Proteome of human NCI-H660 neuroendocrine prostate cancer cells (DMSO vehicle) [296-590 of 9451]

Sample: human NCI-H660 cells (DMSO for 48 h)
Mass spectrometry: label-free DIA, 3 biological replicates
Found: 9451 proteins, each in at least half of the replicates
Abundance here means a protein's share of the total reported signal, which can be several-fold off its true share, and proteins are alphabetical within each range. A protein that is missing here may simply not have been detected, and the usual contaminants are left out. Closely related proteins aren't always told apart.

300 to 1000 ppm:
ABAT
ABHD12
ACADM
ACLY
ACO2
ACSL1
ACSS1
ACTA1
ADK
AKR7A2
ALCAM
ALDH1L2
ALYREF
APRT
ARL3
ARPC4
ASNS
ATIC
ATP2A2
ATP5MK
BCL2L2
BLMH
BUD31
C3
C8orf82
CALM1/CALM2/CALM3
CAPN2
CAPZB
CCT2
CCT3
CCT4
CCT6A
CCT8
CEACAM5
CEPT1
CHID1
CNDP2
COPA
COX4I1
CPNE1
CPSF7
CRIP1
CSRP1
CSTB
CTPS1
CUTA
CYC1
CYRIB
DDB1
DDT
DDX17
DDX21
DDX3X
DDX46
DEK
DERL1
DHCR7
DHX15
DLD
DNASE2
DPM1
DPYSL2
ECH1
ECI1
EIF2S2
EIF4A3
EIF4G2
EIF5
ELAVL1
EPHX1
EPRS1
ERGIC1
ESD
F11R
FAF2
FARSB
FASN
FBL
FEN1
FKBP2
FSCN1
FTH1
FUS
G6PD
GAMT
GCN1
GDI2
GET3
GFPT1
GGH
GLO1
GNAI2
GNB1
GOT2
GPX1
H2AZ1/H2AZ2
HADHA
HADHB
HARS2
HNRNPA0
HNRNPDL
HNRNPF
HNRNPH3
HPRT1
HSPA4
HSPE1
HUWE1
IARS2
IDH1
ILF2
IMPDH2
INF2
IPO9
IQGAP1
KPNA2
KPNA6
LAMP1
LAMP2
LAP3
LCP1
LDHA
LMAN2
LMNB2
LPGAT1
LSS
LYPLA1
MCM4
MCM7
MCTS1
MSH6
MT-ATP6
MTA2
MYEF2
MYG1
MYH9
MYL6
NCL
NDUFAB1
NDUFS8
NDUFV2
NIPSNAP2
NKX2-1
NME1
NOMO2
NOP58
NPEPPS
NPM1
NSF
NUDC
NUDT21
NUDT5
OGDH
OXCT1
PAICS
PARK7
PCBP3
PCK2
PCNA
PDHA1
PDHB
PDLIM1
PEBP1
PFKL
PFKP
PGLS
PGM1
PGRMC2
PHB1
PPME1
PPP1CB
PPP1CC
PPP2CB
PRPS1
PSAT1
PSIP1
PSMA3
PSMA6
PSMC3
PSMD8
PSME1
PUF60
RAB3B
RAB5B
RAB6A
RABL6
RAC1
RAD21
RALY
RAP1A
RARS1
RBM3
RBM39
RBMX
RBP1
RCC2
RFC4
RNPEP
RPA1
RPA3
RPL10
RPL10A
RPL12
RPL13A
RPL17
RPL19
RPL21
RPL23
RPL29
RPL3
RPL31
RPL36
RPL8
RPL9
RPLP0
RPLP2
RPS24
RPS27L
RPS6KA1
RUVBL1
S100A11
SACM1L
SAMM50
SAR1A
SAR1B
SARNP
SARS1
SART3
SCP2
SEPTIN2
SEPTIN9
SF3B1
SF3B2
SFN
SGPL1
SLC1A5
SLC25A13
SLC25A4
SLC25A6
SLIRP
SMARCA4
SMARCA5
SMARCC2
SMU1
SNRNP70
SNRPD2
SNU13
SRI
SRM
SRSF1
SRSF6
SRSF7
SSB
SSRP1
ST13
STT3A
STT3B
SUB1
TAGLN2
TARS1
TCEA1
TECR
TFRC
THEM6
TIMM44
TM9SF2
TNPO2
TOMM22
TOMM70
TOP1
TOP2A
TOP2B
TPD52
TUBB6
TXNDC17
U2AF1
U2SURP
UBA1
UBE2D3
UBE2I
UBE2M
UBE2V1
UGDH
UQCR11
UQCRB
UQCRC1
UQCRC2
USP14
USP39
USP7
VAPA
VARS1
WARS1
XPO1
YARS1
YWHAQ